CCDC188 – Coiled-coil domain-containing protein 188 in Homo sapiens [H7C350]

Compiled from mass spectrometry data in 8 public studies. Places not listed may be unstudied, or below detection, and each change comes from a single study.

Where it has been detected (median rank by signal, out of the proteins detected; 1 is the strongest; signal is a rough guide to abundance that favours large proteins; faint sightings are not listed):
sperm  #800 of 2600 (7 studies, 470 to 1600)
semen  #1200 of 1800 (1 study)

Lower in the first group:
osteogenic induction for 14 days vs growth medium (day 0), mock control cells — human ASC/TERT1 adipose-derived mesenchymal stem cells carrying an empty vector — 1.7× (n=3)
osteogenic induction for 14 days vs growth medium (day 0), control shRNA cells — human ASC/TERT1 adipose-derived mesenchymal stem cells carrying a control shRNA vector — 2.5× (n=3)